Klhl8 Kelch-like protein 8 in Mus musculus

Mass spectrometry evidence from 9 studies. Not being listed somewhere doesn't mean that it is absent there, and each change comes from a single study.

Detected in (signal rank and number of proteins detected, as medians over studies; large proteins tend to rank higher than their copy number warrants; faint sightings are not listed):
full-grown oocytes	#1200 of 3800 (2 studies, 1200 to 1300)
mini-oocytes	#2500 of 6000 (1 study)
oocytes	#2300 of 3600 (3 studies, 880 to 2300)
MII oocytes	#3400 of 5200 (2 studies, 3100 to 3600)
late 1-cell embryo	#3400 of 5200 (2 studies, 3200 to 3700)

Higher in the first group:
24 h of epiblast-like cell induction vs untreated — mouse embryonic stem cells (E14TG2a) differentiated towards epiblast-like cells — 2.4-fold (n=4)
postnatal day 15 vs day 10 — oocytes isolated from mouse ovaries — 4.8-fold (n=6)

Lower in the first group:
blastocyst vs full-grown oocyte — blastocysts from C57BL/6J female x PWK/PhJ male mice, cultured in vitro from 8-cell embryos vs full-grown oocytes of C57BL/6J female mice — quantified only in Full-grown oocyte (n=2)
cycloheximide (9 h) vs untreated (9 h) — cultured early preimplantation embryos of mice — 5.8-fold (n=2)
cycloheximide (12 h) vs untreated (12 h) — cultured early preimplantation embryos of mice — 5.1-fold (n=2)
4F mini-oocytes (day 21) vs in vivo fully grown oocytes — oocyte-like cells (mini-oocytes) induced in culture from mouse embryonic stem cells vs fully grown oocytes collected from ovaries of mice — 3.6-fold (n=3)
8F mini-oocytes (day 21) vs in vivo fully grown oocytes — oocyte-like cells (mini-oocytes) induced in culture from mouse embryonic stem cells vs fully grown oocytes collected from ovaries of mice — 3.9-fold (n=3)